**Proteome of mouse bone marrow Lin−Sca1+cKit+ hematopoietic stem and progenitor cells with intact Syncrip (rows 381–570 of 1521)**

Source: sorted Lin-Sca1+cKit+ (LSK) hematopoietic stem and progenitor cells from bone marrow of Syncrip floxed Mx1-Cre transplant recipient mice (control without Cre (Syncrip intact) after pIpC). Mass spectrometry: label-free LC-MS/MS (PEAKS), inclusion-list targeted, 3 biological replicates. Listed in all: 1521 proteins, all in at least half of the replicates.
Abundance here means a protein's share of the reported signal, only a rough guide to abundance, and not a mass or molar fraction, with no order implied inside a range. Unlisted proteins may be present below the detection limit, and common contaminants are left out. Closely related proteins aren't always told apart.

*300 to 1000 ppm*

| gene | accession | name |
| --- | --- | --- |
| Actn4 | P57780 | Alpha-actinin-4 |
| Arpc2 | Q9CVB6 | Actin-related protein 2/3 complex subunit 2 |
| Atp5f1c | Q91VR2 | ATP synthase F(1) complex subunit gamma, mitochondrial |
| Cltc | Q68FD5 | Clathrin heavy chain 1 |
| Dnaja2 | Q9QYJ0 | DnaJ homolog subfamily A member 2 |
| Eftud2 | O08810 | 116 kDa U5 small nuclear ribonucleoprotein component |
| Eif3b | Q8JZQ9 | Eukaryotic translation initiation factor 3 subunit B |
| Erp29 | P57759 | Endoplasmic reticulum resident protein 29 |
| Fh | P97807 | Fumarate hydratase, mitochondrial |
| Hnrnph1 | O35737 | Heterogeneous nuclear ribonucleoprotein H |
| Hnrnpul2 | Q00PI9 | Heterogeneous nuclear ribonucleoprotein U-like protein 2 |
| Iqgap1 | Q9JKF1 | Ras GTPase-activating-like protein IQGAP1 |
| Lta4h | P24527 | Leukotriene A-4 hydrolase |
| Mat2a | Q3THS6 | S-adenosylmethionine synthase isoform type-2 |
| Oxct1 | Q9D0K2 | Succinyl-CoA:3-ketoacid coenzyme A transferase 1, mitochondrial |
| Pnp | P23492 | Purine nucleoside phosphorylase |
| Prdx5 | P99029 | Peroxiredoxin-5, mitochondrial |
| Puf60 | Q3UEB3 | Poly(U)-binding-splicing factor PUF60 |
| Rbm39 | Q8VH51 | RNA-binding protein 39 |
| Rpa1 | Q8VEE4 | Replication protein A 70 kDa DNA-binding subunit |
| Rpl19 | P84099 | Large ribosomal subunit protein eL19 |
| Rpl32 | P62911 | Large ribosomal subunit protein eL32 |
| Rpl35 | Q6ZWV7 | Large ribosomal subunit protein uL29 |
| Sf1 | Q64213 | Splicing factor 1 |
| Sh3bgrl | Q9JJU8 | Adapter Sh3bgrl |
| Skp1 | Q9WTX5 | S-phase kinase-associated protein 1 |
| Srsf2 | Q62093 | Serine/arginine-rich splicing factor 2 |
| Thrap3 | Q569Z6 | Thyroid hormone receptor-associated protein 3 |
| Tmsb4x | P20065 | Thymosin beta-4 |
| Ube2i | P63280 | SUMO-conjugating enzyme UBC9 |

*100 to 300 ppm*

| gene name | accession | protein |
| --- | --- | --- |
| Abracl | Q4KML4 | Costars family protein ABRACL |
| Acaa2 | Q8BWT1 | 3-ketoacyl-CoA thiolase, mitochondrial |
| Acads | Q07417 | Short-chain specific acyl-CoA dehydrogenase, mitochondrial |
| Acat1 | Q8QZT1 | Acetyl-CoA acetyltransferase, mitochondrial |
| Acot7 | Q91V12 | Cytosolic acyl coenzyme A thioester hydrolase |
| Aldh9a1 | Q9JLJ2 | 4-trimethylaminobutyraldehyde dehydrogenase |
| Anxa11 | P97384 | Annexin A11 |
| Anxa2 | P07356 | Annexin A2 |
| Anxa5 | P48036 | Annexin A5 |
| Anxa6 | P14824 | Annexin A6 |
| Arpc3 | Q9JM76 | Actin-related protein 2/3 complex subunit 3 |
| Bclaf1 | Q8K019 | Bcl-2-associated transcription factor 1 |
| Blvrb | Q923D2 | Flavin reductase (NADPH) |
| Bub3 | Q9WVA3 | Mitotic checkpoint protein BUB3 |
| C3 | P01027 | Complement C3 |
| Casp3 | P70677 | Caspase-3 |
| Cbx1 | P83917 | Chromobox protein homolog 1 |
| Cbx5 | Q61686 | Chromobox protein homolog 5 |
| Cdc42 | P60766 | Cell division control protein 42 homolog |
| Cdc5l | Q6A068 | Cell division cycle 5-like protein |
| Ces2c | Q91WG0 | Acylcarnitine hydrolase |
| Chd4 | Q6PDQ2 | Chromodomain-helicase-DNA-binding protein 4 |
| Cmpk1 | Q9DBP5 | UMP-CMP kinase |
| Coro7 | Q9D2V7 | Coronin-7 |
| Cotl1 | Q9CQI6 | Coactosin-like protein |
| Cox4i1 | P19783 | Cytochrome c oxidase subunit 4 isoform 1, mitochondrial |
| Cox5b | P19536 | Cytochrome c oxidase subunit 5B, mitochondrial |
| Cox6c | Q9CPQ1 | Cytochrome c oxidase subunit 6C |
| Cs | Q9CZU6 | Citrate synthase, mitochondrial |
| Csde1 | Q91W50 | Cold shock domain-containing protein E1 |
| Ctsd | P18242 | Cathepsin D |
| Dcps | Q9DAR7 | m7GpppX diphosphatase |
| Ddost | O54734 | Dolichyl-diphosphooligosaccharide--protein glycosyltransferase 48 kDa subunit |
| Ddx39a | Q8VDW0 | ATP-dependent RNA helicase DDX39A |
| Dek | Q7TNV0 | Protein DEK |
| Dnajc8 | Q6NZB0 | DnaJ homolog subfamily C member 8 |
| Dpy30 | Q99LT0 | Protein dpy-30 homolog |
| Eef1a2 | P62631 | Elongation factor 1-alpha 2 |
| Eif2s2 | Q99L45 | Eukaryotic translation initiation factor 2 subunit 2 |
| Eif3a | P23116 | Eukaryotic translation initiation factor 3 subunit A |
| Eif3c | Q8R1B4 | Eukaryotic translation initiation factor 3 subunit C |
| Eif3d | O70194 | Eukaryotic translation initiation factor 3 subunit D |
| Eif3g | Q9Z1D1 | Eukaryotic translation initiation factor 3 subunit G |
| Eif4b | Q8BGD9 | Eukaryotic translation initiation factor 4B |
| Eif6 | O55135 | Eukaryotic translation initiation factor 6 |
| Erh | P84089 | Enhancer of rudimentary homolog |
| Etf1 | Q8BWY3 | Eukaryotic peptide chain release factor subunit 1 |
| Etfb | Q9DCW4 | Electron transfer flavoprotein subunit beta |
| Fasn | P19096 | Fatty acid synthase |
| Fau | P62862 | Ubiquitin-like FUBI-ribosomal protein eS30 fusion protein |
| Fen1 | P39749 | Flap endonuclease 1 |
| Fermt3 | Q8K1B8 | Fermitin family homolog 3 |
| Fkbp1a | P26883 | Peptidyl-prolyl cis-trans isomerase FKBP1A |
| Fkbp2 | P45878 | Peptidyl-prolyl cis-trans isomerase FKBP2 |
| Fubp1 | Q91WJ8 | Far upstream element-binding protein 1 |
| Glod4 | Q9CPV4 | Glyoxalase domain-containing protein 4 |
| Gm2a | Q60648 | Ganglioside GM2 activator |
| Gmfg | Q9ERL7 | Glia maturation factor gamma |
| Gmps | Q3THK7 | GMP synthase [glutamine-hydrolyzing] |
| Gspt1 | Q8R050 | Eukaryotic peptide chain release factor GTP-binding subunit ERF3A |
| Gsr | P47791 | Glutathione reductase, mitochondrial |
| Gtf2i | Q9ESZ8 | General transcription factor II-I |
| H2-D1 | P01899 | H-2 class I histocompatibility antigen, D-B alpha chain |
| H2-K1 | P01901 | H-2 class I histocompatibility antigen, K-B alpha chain |
| Hadh | Q61425 | Hydroxyacyl-coenzyme A dehydrogenase, mitochondrial |
| Hadhb | Q99JY0 | Trifunctional enzyme subunit beta, mitochondrial |
| Hnrnpdl | Q9Z130 | Heterogeneous nuclear ribonucleoprotein D-like |
| Hnrnpul1 | Q8VDM6 | Heterogeneous nuclear ribonucleoprotein U-like protein 1 |
| Hsph1 | Q61699 | Heat shock protein 105 kDa |
| Idh1 | O88844 | Isocitrate dehydrogenase [NADP] cytoplasmic |
| Idh3a | Q9D6R2 | Isocitrate dehydrogenase [NAD] subunit alpha, mitochondrial |
| Ilf3 | Q9Z1X4 | Interleukin enhancer-binding factor 3 |
| Ipo5 | Q8BKC5 | Importin-5 |
| Lgals9 | O08573 | Galectin-9 |
| Lig1 | P37913 | DNA ligase 1 |
| Lsm8 | Q6ZWM4 | U6 snRNA-associated Sm-like protein LSm8 |
| Manf | Q9CXI5 | Mesencephalic astrocyte-derived neurotrophic factor |
| Mki67 | E9PVX6 | Proliferation marker protein Ki-67 |
| Mtco2 | P00405 | Cytochrome c oxidase subunit 2 |
| Mthfd1l | Q3V3R1 | Monofunctional C1-tetrahydrofolate synthase, mitochondrial |
| Nans | Q99J77 | N-acetylneuraminate-9-phosphate synthase |
| Nap1l4 | Q78ZA7 | Nucleosome assembly protein 1-like 4 |
| Ndufa4 | Q62425 | Cytochrome c oxidase subunit NDUFA4 |
| Ndufa8 | Q9DCJ5 | NADH dehydrogenase [ubiquinone] 1 alpha subcomplex subunit 8 |
| Ndufv1 | Q91YT0 | NADH dehydrogenase [ubiquinone] flavoprotein 1, mitochondrial |
| Nop56 | Q9D6Z1 | Nucleolar protein 56 |
| Nop58 | Q6DFW4 | Nucleolar protein 58 |
| Nudc | O35685 | Nuclear migration protein nudC |
| Nutf2 | P61971 | Nuclear transport factor 2 |
| Oat | P29758 | Ornithine aminotransferase, mitochondrial |
| Ogdh | Q60597 | 2-oxoglutarate dehydrogenase complex component E1 |
| Pck2 | Q8BH04 | Phosphoenolpyruvate carboxykinase [GTP], mitochondrial |
| Pdha1 | P35486 | Pyruvate dehydrogenase E1 component subunit alpha, somatic form, mitochondrial |
| Pdhb | Q9D051 | Pyruvate dehydrogenase E1 component subunit beta, mitochondrial |
| Pfas | Q5SUR0 | Phosphoribosylformylglycinamidine synthase |
| Pgd | Q9DCD0 | 6-phosphogluconate dehydrogenase, decarboxylating |
| Plac8 | Q9JI48 | Placenta-specific gene 8 protein |
| Ppp2r1a | Q76MZ3 | Serine/threonine-protein phosphatase 2A 65 kDa regulatory subunit A alpha isoform |
| Prdx3 | P20108 | Thioredoxin-dependent peroxide reductase, mitochondrial |
| Prkcsh | O08795 | Glucosidase 2 subunit beta |
| Psap | Q61207 | Prosaposin |
| Psmb1 | O09061 | Proteasome subunit beta type-1 |
| Psmb3 | Q9R1P1 | Proteasome subunit beta type-3 |
| Psmc4 | P54775 | 26S proteasome regulatory subunit 6B |
| Psmc6 | P62334 | 26S proteasome regulatory subunit 10B |
| Psmd2 | Q8VDM4 | 26S proteasome non-ATPase regulatory subunit 2 |
| Psme3 | P61290 | Proteasome activator complex subunit 3 |
| Rab11b | P46638 | Ras-related protein Rab-11B |
| Rab7a | P51150 | Ras-related protein Rab-7a |
| Raly | Q64012 | RNA-binding protein Raly |
| Rangap1 | P46061 | Ran GTPase-activating protein 1 |
| Raver1 | Q9CW46 | Ribonucleoprotein PTB-binding 1 |
| Rbm25 | B2RY56 | RNA-binding protein 25 |
| Rcc1 | Q8VE37 | Regulator of chromosome condensation |
| Rhoa | Q9QUI0 | Transforming protein RhoA |
| Rnh1 | Q91VI7 | Ribonuclease inhibitor |
| Rpa2 | Q62193 | Replication protein A 32 kDa subunit |
| Rpa3 | Q9CQ71 | Replication protein A 14 kDa subunit |
| Rpl34 | Q9D1R9 | Large ribosomal subunit protein eL34 |
| Rpl36 | P47964 | Large ribosomal subunit protein eL36 |
| Rpl36a | P83882 | Large ribosomal subunit protein eL42 |
| Rrm1 | P07742 | Ribonucleoside-diphosphate reductase large subunit |
| Rtcb | Q99LF4 | RNA-splicing ligase RtcB homolog |
| S100a8 | P27005 | Protein S100-A8 |
| S100a9 | P31725 | Protein S100-A9 |
| Sae1 | Q9R1T2 | SUMO-activating enzyme subunit 1 |
| Sap18 | O55128 | Histone deacetylase complex subunit SAP18 |
| Sarnp | Q9D1J3 | SAP domain-containing ribonucleoprotein |
| Sdhb | Q9CQA3 | Succinate dehydrogenase [ubiquinone] iron-sulfur subunit, mitochondrial |
| Selenbp1 | P17563 | Methanethiol oxidase |
| Septin7 | O55131 | Septin-7 |
| Sf3b4 | Q8QZY9 | Splicing factor 3B subunit 4 |
| Slc25a3 | Q8VEM8 | Solute carrier family 25 member 3 |
| Smarca5 | Q91ZW3 | SWI/SNF-related matrix-associated actin-dependent regulator of chromatin subfamily A member 5 |
| Smarcc1 | P97496 | SWI/SNF complex subunit SMARCC1 |
| Smc1a | Q9CU62 | Structural maintenance of chromosomes protein 1A |
| Snrnp70 | Q62376 | U1 small nuclear ribonucleoprotein 70 kDa |
| Snrpb | P27048 | Small nuclear ribonucleoprotein-associated protein B |
| Snrpg | P62309 | Small nuclear ribonucleoprotein G |
| Sptbn1 | Q62261 | Spectrin beta chain, non-erythrocytic 1 |
| Srrm2 | Q8BTI8 | Serine/arginine repetitive matrix protein 2 |
| Srsf10 | Q9R0U0 | Serine/arginine-rich splicing factor 10 |
| St13 | Q99L47 | Hsc70-interacting protein |
| Suclg1 | Q9WUM5 | Succinate--CoA ligase [ADP/GDP-forming] subunit alpha, mitochondrial |
| Suclg2 | Q9Z2I8 | Succinate--CoA ligase [GDP-forming] subunit beta, mitochondrial |
| Sumo2 | P61957 | Small ubiquitin-related modifier 2 |
| Supt16h | Q920B9 | FACT complex subunit SPT16 |
| Top1 | Q04750 | DNA topoisomerase 1 |
| Top2a | Q01320 | DNA topoisomerase 2-alpha |
| Tpr | F6ZDS4 | Nucleoprotein TPR |
| Trap1 | Q9CQN1 | Heat shock protein 75 kDa, mitochondrial |
| Twf2 | Q9Z0P5 | Twinfilin-2 |
| Uba2 | Q9Z1F9 | SUMO-activating enzyme subunit 2 |
| Upf1 | Q9EPU0 | Regulator of nonsense transcripts 1 |
| Uqcrc2 | Q9DB77 | Cytochrome b-c1 complex subunit 2, mitochondrial |
| Uqcrfs1 | Q9CR68 | Cytochrome b-c1 complex subunit Rieske, mitochondrial |
| Vdac3 | Q60931 | Non-selective voltage-gated ion channel VDAC3 |
| Vrk1 | Q80X41 | Serine/threonine-protein kinase VRK1 |
| Wdr12 | Q9JJA4 | Ribosome biogenesis protein WDR12 |
| Wdr5 | P61965 | WD repeat-containing protein 5 |